== Dorsal root ganglion proteome of adolescent female mice 14 days after spared nerve injury versus sham surgery ==

The spared nerve injury model ligates and cuts the tibial and common peroneal branches of the sciatic nerve, sparing the sural branch, and causes chronic neuropathic pain-like hypersensitivity. Whole L3–L5 dorsal root ganglia were sampled from 4-week-old females two weeks after injury or after sham surgery that only exposed the nerve.

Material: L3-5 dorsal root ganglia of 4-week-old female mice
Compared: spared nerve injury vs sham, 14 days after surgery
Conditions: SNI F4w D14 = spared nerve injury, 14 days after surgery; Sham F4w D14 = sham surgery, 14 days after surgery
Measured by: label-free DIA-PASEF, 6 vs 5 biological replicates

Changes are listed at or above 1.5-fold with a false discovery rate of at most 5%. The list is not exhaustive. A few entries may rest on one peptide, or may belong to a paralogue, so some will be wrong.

Of 9633 proteins compared, 35 were higher and 9 lower in “SNI F4w D14” than in “Sham F4w D14”.

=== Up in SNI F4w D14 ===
{"gene": "Sez6l", "protein": "Seizure 6-like protein", "fold change": "3-fold", "consistent replicates": "6/6"}
{"gene": "Arg2", "protein": "Arginase-2, mitochondrial", "fold change": "2.3-fold", "consistent replicates": "6/6"}
{"gene": "Jun", "protein": "Transcription factor Jun", "fold change": "2.1-fold", "consistent replicates": "6/6"}
{"gene": "Gap43", "protein": "Neuromodulin", "fold change": "2-fold", "consistent replicates": "6/6"}
{"gene": "Lgals3", "protein": "Galectin-3", "fold change": "2-fold", "consistent replicates": "6/6"}
{"gene": "Cryba2", "protein": "Beta-crystallin A2", "fold change": "1.9-fold", "consistent replicates": "6/6"}
{"gene": "Pde1a", "protein": "Dual specificity calcium/calmodulin-dependent 3',5'-cyclic nucleotide phosphodiesterase 1A", "fold change": "1.8-fold", "consistent replicates": "6/6"}
{"gene": "C1qb", "protein": "Complement C1q subcomponent subunit B", "fold change": "1.7-fold", "consistent replicates": "6/6"}
{"gene": "C1qa", "protein": "Complement C1q subcomponent subunit A", "fold change": "1.7-fold", "consistent replicates": "6/6"}
{"gene": "Cox7c", "protein": "Cytochrome c oxidase subunit 7C, mitochondrial", "fold change": "1.7-fold", "consistent replicates": "6/6"}
{"gene": "Them4", "protein": "Acyl-coenzyme A thioesterase THEM4", "fold change": "1.7-fold", "consistent replicates": "6/6"}
{"gene": "Gfra1", "protein": "GDNF family receptor alpha-1", "fold change": "1.7-fold", "consistent replicates": "6/6"}
{"gene": "Sting1", "protein": "Stimulator of interferon genes protein", "fold change": "1.7-fold", "consistent replicates": "6/6"}
{"gene": "Fcgr2", "protein": "Low affinity immunoglobulin gamma Fc region receptor II", "fold change": "1.7-fold", "consistent replicates": "6/6"}
{"gene": "Vamp2/Vamp3", "protein": "Vesicle-associated membrane protein 2", "fold change": "1.7-fold", "consistent replicates": "6/6"}
{"gene": "Nat1/Nat2/Nat3", "protein": "Arylamine N-acetyltransferase 1", "fold change": "1.6-fold", "consistent replicates": "5/5"}
{"gene": "Ptgds", "protein": "Prostaglandin-H2 D-isomerase", "fold change": "1.6-fold", "consistent replicates": "6/6"}
{"gene": "Mvp", "protein": "Major vault protein", "fold change": "1.6-fold", "consistent replicates": "6/6"}
{"gene": "Skap2", "protein": "Src kinase-associated phosphoprotein 2", "fold change": "1.6-fold", "consistent replicates": "6/6"}
{"gene": "Tnik", "protein": "Traf2 and NCK-interacting protein kinase", "fold change": "1.6-fold", "consistent replicates": "6/6"}
{"gene": "Tnc", "protein": "Tenascin", "fold change": "1.6-fold", "consistent replicates": "6/6"}
{"gene": "Cyp1b1", "protein": "Cytochrome P450 1B1", "fold change": "1.6-fold", "consistent replicates": "6/6"}
{"gene": "S1pr2", "protein": "Sphingosine 1-phosphate receptor 2", "fold change": "1.6-fold", "consistent replicates": "6/6"}
{"gene": "Camk1/Camk1d", "protein": "Calcium/calmodulin-dependent protein kinase type 1", "fold change": "1.6-fold", "consistent replicates": "6/6"}
{"gene": "Jpt1", "protein": "Jupiter microtubule associated homolog 1", "fold change": "1.6-fold", "consistent replicates": "6/6"}
{"gene": "Vav1", "protein": "Proto-oncogene vav", "fold change": "1.6-fold", "consistent replicates": "6/6"}
{"gene": "Tifa", "protein": "TRAF-interacting protein with FHA domain-containing protein A", "fold change": "1.6-fold", "consistent replicates": "6/6"}
{"gene": "C1qc", "protein": "Complement C1q subcomponent subunit C", "fold change": "1.6-fold", "consistent replicates": "6/6"}
{"gene": "Cd180", "protein": "CD180 antigen", "fold change": "1.6-fold", "consistent replicates": "6/6"}
{"gene": "Tep1", "protein": "Telomerase protein component 1", "fold change": "1.5-fold", "consistent replicates": "6/6"}
{"gene": "Flrt3", "protein": "Leucine-rich repeat transmembrane protein FLRT3", "fold change": "1.5-fold", "consistent replicates": "6/6"}
{"gene": "Vgf", "protein": "Neurosecretory protein VGF", "fold change": "1.5-fold", "consistent replicates": "6/6"}
{"gene": "Gpc1", "protein": "Glypican-1", "fold change": "1.5-fold", "consistent replicates": "6/6"}
{"gene": "Srxn1", "protein": "Sulfiredoxin-1", "fold change": "1.5-fold", "consistent replicates": "6/6"}
{"gene": "Abca1", "protein": "Phospholipid-transporting ATPase ABCA1", "fold change": "1.5-fold", "consistent replicates": "6/6"}

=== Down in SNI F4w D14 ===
{"gene": "Samd15", "name": "Sterile alpha motif domain-containing protein 15", "fold change": "2.7-fold", "consistent replicates": "6/6"}
{"gene": "Higd1a", "name": "HIG1 domain family member 1A, mitochondrial", "fold change": "2.1-fold", "consistent replicates": "3/3"}
{"gene": "S1pr1", "name": "Sphingosine 1-phosphate receptor 1", "fold change": "1.9-fold", "consistent replicates": "5/5"}
{"gene": "Scn4b", "name": "Sodium channel regulatory subunit beta-4", "fold change": "1.6-fold", "consistent replicates": "6/6"}
{"gene": "Fgf1", "name": "Fibroblast growth factor 1", "fold change": "1.6-fold", "consistent replicates": "6/6"}
{"gene": "Tafa2", "name": "Chemokine-like protein TAFA-2", "fold change": "1.6-fold", "consistent replicates": "4/4"}
{"gene": "Asic1", "name": "Acid-sensing ion channel 1", "fold change": "1.5-fold", "consistent replicates": "6/6"}
{"gene": "Haghl", "name": "Hydroxyacylglutathione hydrolase-like protein", "fold change": "1.5-fold", "consistent replicates": "6/6"}
{"gene": "Frmpd4", "name": "FERM and PDZ domain-containing protein 4", "fold change": "1.5-fold", "consistent replicates": "6/6"}

Jun, Gap43, Sez6l and Gfra1 rise, typical of neurons switching to a regenerative state after axotomy, together with macrophage-linked proteins such as galectin-3, C1q, Fc gamma receptor II, Vav1 and Cd180. Among the decreases are the sodium channel subunit beta-4, acid-sensing ion channel 1 and sphingosine 1-phosphate receptor 1, which fits reduced expression of some neuronal signalling proteins after injury.